Title: Homo sapiens JMJD7 – Bifunctional peptidase and (3S)-lysyl hydroxylase JMJD7 [P0C870]

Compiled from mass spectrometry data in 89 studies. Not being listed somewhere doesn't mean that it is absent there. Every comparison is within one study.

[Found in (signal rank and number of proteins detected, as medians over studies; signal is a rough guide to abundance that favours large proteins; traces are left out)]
• lens: #160 of 880 (2 studies, 140 to 180)
• oocytes: #730 of 1900 (1 study)
• colorectal cancer organoids: #1400 of 6400 (1 study)
• stratum corneum: #1200 of 3500 (1 study)
• 2-cell embryo: #1500 of 6100 (1 study)
• jejunal enteroids: #1700 of 6700 (1 study)
• germinal vesicle oocytes: #1700 of 6000 (1 study)
• semen: #960 of 1800 (1 study)
• intestinal epithelial cell monolayers: #1900 of 5500 (1 study)
• heart left ventricle: #2200 of 6800 (2 studies, 1900 to 2500)
• right ventricle myocardium: #1400 of 2600 (1 study)
• tear fluid: #1600 of 3200 (2 studies, 1500 to 1700)
• articular chondrocytes: #2600 of 7200 (1 study)
• cerebellum: #1900 of 3300 (1 study)
• anterior lens capsule: #2400 of 5500 (1 study)
• left ventricle myocardium: #1700 of 2700 (1 study)
• skin: #2200 of 4200 (2 studies, 2000 to 2400)
• frontal cortex: #2000 of 3300 (1 study)
• enteroids: #2800 of 6300 (1 study)
• myocardium: #2700 of 6000 (1 study)
• cortical organoids: #2500 of 4800 (1 study)
• left ventricle: #2800 of 6200 (3 studies, 2100 to 3300)
• choroid plexus organoids: #3000 of 6300 (1 study)
• cardiac organoids: #2300 of 3900 (1 study)
• cerebral organoids: #3200 of 6800 (3 studies, 1500 to 4500)
• organotypic epidermis: #3200 of 6700 (1 study)
• cerebral cortex: #3100 of 6200 (2 studies, 2900 to 3200)
• retina: #2600 of 4100 (2 studies, 1000 to 4200)
• right atrium: #3000 of 5200 (2 studies, 2800 to 3100)
• iPSC-derived microglia: #3300 of 6500 (1 study)
• iPSC-derived neurons: #3800 of 8100 (3 studies, 3300 to 4600)
• blastocyst: #3200 of 5800 (1 study)
• exocrine pancreas: #3400 of 5800 (2 studies, 3000 to 3700)
• left atrium: #3200 of 5300 (1 study)
• T24 cells: #3500 of 6100 (2 studies, 340 to 6600)
• heart: #2900 of 4200 (1 study)
• iPSC-derived midbrain dopaminergic neurons: #3800 of 6800 (2 studies, 3600 to 4000)
• microglia: #4000 of 7200 (1 study)
• jejunal mucosa: #3800 of 6400 (1 study)
• naive T cells: #3600 of 5400 (1 study)
• sperm: #4000 of 6800 (2 studies, 2700 to 5400)
• LNCaP cells: #4600 of 8800 (1 study)
• breast: #4200 of 7300 (1 study)
• U2OS cells: #4600 of 8700 (1 study)
• substantia nigra: #3600 of 5200 (1 study)
• PC-3 cells: #4800 of 9000 (1 study)
• iPSC-derived cardiomyocytes: #4700 of 8800 (2 studies, 3200 to 6300)
• medulloblastoma: #4600 of 8200 (1 study)
• medulloblastoma tumor: #4700 of 8300 (1 study)
• prefrontal cortex: #4800 of 8500 (1 study)
• jejunal enterocytes: #4200 of 6200 (1 study)
• induced pluripotent stem cells: #5000 of 8500 (2 studies, 3700 to 6300)
• pancreatic islets: #4500 of 6900 (1 study)
• BT-474 cells: #5000 of 8000 (2 studies, 3300 to 6600)
• iPSC-derived neuronal cells: #5100 of 7600 (1 study)
• VCaP cells: #4900 of 7100 (1 study)
• mobilized peripheral blood CD34+ cells: #5400 of 8300 (1 study)
• HEK293T cells: #5400 of 8100 (1 study)
• HT-29 cells: #5900 of 9400 (2 studies, 5100 to 6700)
• induced neurons: #5300 of 7600 (1 study)
• head and neck squamous cell carcinoma tumor: #5900 of 9200 (1 study)
• SEM cells: #5700 of 8100 (1 study)
• D283 Med cells: #6600 of 9600 (1 study)
• LS180 cells: #7000 of 11000 (1 study)
• MDA-MB-468 cells: #7500 of 11000 (1 study)

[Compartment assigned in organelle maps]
• cytoplasm: liver
• cytosol: HEK293 cells

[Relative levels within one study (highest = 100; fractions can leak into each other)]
• MDA-MB-453 cells 100, HCC1937 cells 57, SUM185PE cells 33, MDA-MB-468 cells 33, down to BT-549 cells 18
• Kasumi-10 cells 100, MHH-CALL-2 cells 61, COG-LL-394h cells 58, TMD5 cells 53, down to HPB-ALL cells 14
• induced pluripotent stem cells 100, iPSC-derived endothelial cells 23

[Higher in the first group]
• gefitinib (48 h) vs untreated, both with control siRNA, in human A431 epidermoid carcinoma cells: 1.5x (n=3)
• everolimus vs DMSO, in CT5-3hTERT cancer-associated fibroblast spheroids: 17x (n=3)
• omipalisib vs DMSO, in CT5-3hTERT cancer-associated fibroblast spheroids: 9.1x (n=3)
• 14 days of differentiation (PBS) vs undifferentiated, in human neural stem cells differentiated in culture for 14 days vs human neural stem cells in culture: quantified only in PBS (n=3)
• PHD2 and GSTP1 double knockout vs control, in human HT29 colorectal cancer cells: 1.7x (n=3)
• day 2 vs day 0 of neuronal differentiation, in H9 human embryonic stem cells differentiating into induced neurons by NGN2 induction: 1.3x (n=2)
• day 7 of neuronal induction vs undifferentiated iPSCs, in human iPSC-derived cells carrying doxycycline-inducible NGN2, cultured feeder-free: 2.2x (n=3)
• day 14 of neuronal induction vs undifferentiated iPSCs, in human iPSC-derived cells carrying doxycycline-inducible NGN2, cultured feeder-free: 2x (n=3)
• iPSC 201B7 vs parental dermal fibroblasts, in human induced pluripotent stem cells 201B7 vs human dermal fibroblasts HDF1388 in culture: 2.1x (n=3)
• day 60 vs day 5 of maturation, wild type, in human iPSC-derived cardiomyocytes: 4.5x (n=3)
• day 60 vs day 5 of maturation, cTnC D65A mutant, in human iPSC-derived cardiomyocytes: 5x (n=3)
• day 3 of neuronal differentiation vs undifferentiated iPSCs, in human KOLF2.1J iPSCs differentiated into neurons in culture: 2.1x (n=5)
• day 7 of neuronal differentiation vs undifferentiated iPSCs, in human KOLF2.1J iPSCs differentiated into neurons in culture: 1.7x (n=5)
• day 10 of neuronal differentiation vs undifferentiated iPSCs, in human KOLF2.1J iPSCs differentiated into neurons in culture: 2x (n=5)
• day 14 of neuronal differentiation vs undifferentiated iPSCs, in human KOLF2.1J iPSCs differentiated into neurons in culture: 3.1x (n=5); this study has 2 more such comparisons
• day 15 of differentiation vs day 0, wild type, in human LUHMES cells differentiated towards neurons in culture: 3.6x (n=3)
• long-term estrogen deprivation vs parental regular medium, in human MCF7 breast cancer cells: 3.1x (n=3)
• CTCF degradation by IAA (48 h) vs untreated, in human SEM B-cell acute lymphoblastic leukemia cells carrying an auxin-inducible degron on CTCF: 1.3x (n=3)
• early-onset Alzheimer's disease vs age-matched cognitively unimpaired younger controls, in post-mortem middle temporal lobe grey matter from human donors: 1.8x (n=11)

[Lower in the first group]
• prototypic OROV BeAn infection vs mock, in brain organoids derived from human induced pluripotent stem cells: 1.7x (n=3)
• invasive carcinoma vs FOXJ1-negative epithelium, in laser-microdissected epithelial cells from human fallopian tube lesions and high-grade serous carcinoma: 1.6x (n=6)
• lesional vs non-lesional skin of psoriasis patients, in laser-microdissected inner epidermis (excluding stratum corneum) of human skin biopsies: 1.7x (n=8)
• lesional psoriasis skin vs healthy control skin, in laser-microdissected inner epidermis (excluding stratum corneum) of human skin biopsies: 1.7x (n=8)
• iPSC-derived endothelial cells (day 21) vs undifferentiated iPSCs, in human iPSC-derived endothelial cells vs human induced pluripotent stem cells: 4.1x (n=3)
• HSV-1 (MOI 1, 5 days) vs mock infection, in human iPSC-derived (KOLF2.1J) neurons differentiated for 21 days: 1.6x (n=3)
• basal-out suspension culture vs Matrigel culture, both in differentiation medium for 6 days, in human jejunal enteroids derived from adult stem cells: 2.3x (n=4)
• apical-out suspension culture vs Matrigel culture, both in differentiation medium for 6 days, in human jejunal enteroids derived from adult stem cells: 2.4x (n=4)
• TGF-β1 vs untreated, in human LX-2 hepatic stellate cell line lysates: quantified only in Control (n=6)
• signet ring carcinoma cells vs non-cancerous epithelial cells, in laser-microdissected cells from formalin-fixed prostate tissue of a patient with signet ring cell carcinoma: 2.6x (n=3)
• TBXT-inhibiting DARPin D4 vs control DARPin E3_5, both with non-targeting sgRNA, in human UM-Chor1 chordoma cells expressing Cas9: 6.9x (n=3)
• TBXT-inhibiting DARPin D4 vs control DARPin E3_5, both with IGFBP3 knockout, in human UM-Chor1 chordoma cells expressing Cas9: quantified only in IGFBP3 KO (n=3)

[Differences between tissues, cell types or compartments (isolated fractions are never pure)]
• density fraction 4 (endo-lysosomal-enriched EVs) vs fraction 1 (plasma membrane-enriched EVs), in extracellular vesicles isolated by density gradient from postmortem brain tissue of individuals with Alzheimer's disease: 3x lower (n=8)
• nucleus vs cytosol, resting cells, in Homo sapiens CD4+ T cells: 4.5x lower (n=3)
• membrane/organelle fraction vs cytosol, resting cells, in Homo sapiens CD4+ T cells: 2.5x lower (n=3)
• HUVECs vs iPSCs, in Homo sapiens: quantified only in iPSC (n=3)
• ductal organoids vs exocrine tissue, in Homo sapiens: 6x lower (n=2)